## Niemann-Pick type C1-related protein (NCR1) in Plasmodium falciparum [Q8I266]

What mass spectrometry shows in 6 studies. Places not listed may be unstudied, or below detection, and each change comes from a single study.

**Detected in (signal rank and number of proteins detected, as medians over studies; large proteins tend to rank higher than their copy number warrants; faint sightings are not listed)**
* asexual blood stage (Plasmodium falciparum with Homo sapiens) [#660 of 5900 (1 study)]
* cultured cells [#810 of 3800 (2 studies, 440 to 1200)]
* gametocytes [#1100 of 3300 (2 studies, 740 to 1500)]

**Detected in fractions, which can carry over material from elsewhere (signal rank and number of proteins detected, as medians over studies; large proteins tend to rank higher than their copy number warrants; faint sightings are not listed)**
* gametocytes, 25-35% sucrose fraction [#470 of 1600 (1 study)]

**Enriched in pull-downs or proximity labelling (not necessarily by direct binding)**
* probe pull-downs from saponin-freed Plasmodium falciparum 3D7 blood-stage parasites | probe 1590 pull-down vs DMSO control | quantified only in probe 1590 (n=3)
* probe pull-downs from saponin-freed Plasmodium falciparum 3D7 blood-stage parasites | probe 1591 pull-down vs DMSO control | quantified only in probe 1591 (n=3)